**Drosophila melanogaster Aspartate aminotransferase (Got2) [Q9VQ61]**

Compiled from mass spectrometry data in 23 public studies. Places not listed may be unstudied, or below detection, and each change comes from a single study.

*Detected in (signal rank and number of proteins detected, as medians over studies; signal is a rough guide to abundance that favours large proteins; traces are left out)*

- prepupa  no. 140 of 6900 (1 study)
- head  no. 150 of 5300 (3 studies, 130 to 290)
- whole body  no. 130 of 3100 (3 studies, 81 to 240)
- flight muscle  no. 140 of 2200 (1 study)
- embryo  no. 120 of 1600 (1 study)
- larva  no. 220 of 5100 (2 studies, 180 to 260)
- midgut  no. 140 of 1400 (3 studies, 47 to 250)
- S2R+ cells  no. 240 of 4200 (1 study)
- trachea  no. 130 of 700 (1 study)
- S2 cells (Drosophila melanogaster with Cricket paralysis virus)  no. 190 of 1400 (1 study)
- S2 cells  no. 220 of 1400 (1 study)
- testis  no. 480 of 5700 (1 study)
- male accessory gland  no. 240 of 1500 (1 study)
- female reproductive tract  no. 380 of 1700 (1 study)

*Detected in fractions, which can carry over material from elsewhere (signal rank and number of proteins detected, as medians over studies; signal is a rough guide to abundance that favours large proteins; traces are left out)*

- brain, mitochondria  no. 69 of 2000 (1 study)
- L2-4 cells, membranes  no. 210 of 3900 (1 study)
- L2-4 cells, soluble nuclear extract  no. 360 of 3800 (1 study)
- S2 cells, lipid droplets  no. 460 of 4100 (1 study)
- L2-4 cells, cytoplasm  no. 510 of 3300 (1 study)
- L2-4 cells, chromatin  no. 550 of 3400 (1 study)
- L2-4 cells, final pellet  no. 820 of 3300 (1 study)

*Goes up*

- P. entomophila infection (6 h) vs uninfected [dissected guts of adult male Drosophila melanogaster]: 1.7-fold (n=5)
- P. entomophila infection (16 h) vs uninfected [dissected guts of adult male Drosophila melanogaster]: 2.2-fold (n=5)
- P. entomophila infection (16 h) vs uninfected [dissected guts of adult female Drosophila melanogaster]: 1.7-fold (n=5)

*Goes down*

- salm knockdown vs wild type [indirect flight muscles of adult Drosophila melanogaster]: 1.5-fold (n=2)
- germ-free vs conventionally reared [whole Drosophila melanogaster flies]: 1.6-fold (n=3)

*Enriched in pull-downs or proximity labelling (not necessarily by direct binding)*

- Golgi Mgat2-TurboID vs cytosolic V5-TurboID labeling [NeutrAvidin pull-downs of biotinylated proteins from fat body of Drosophila melanogaster larvae 6 h after wing imaginal disc ablation]: 6-fold (n=3)
- ER BirA*G3-ER vs cytosolic V5-TurboID labeling [NeutrAvidin pull-downs of biotinylated proteins from fat body of Drosophila melanogaster larvae 6 h after wing imaginal disc ablation]: 9.5-fold (n=3)
- cytosolic V5-TurboID vs lacZ without TurboID [NeutrAvidin pull-downs of biotinylated proteins from fat body of Drosophila melanogaster larvae 0 h after wing imaginal disc ablation]: 3.2-fold (n=3)
- formaldehyde crosslinked vs non-crosslinked [oligo-dT polyA+ RNA pull-downs from Drosophila S2 cells]: 5.1-fold (n=3)

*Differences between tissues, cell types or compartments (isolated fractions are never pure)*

- jump muscle vs flight muscle [Drosophila melanogaster]: 4.4-fold lower (n=2)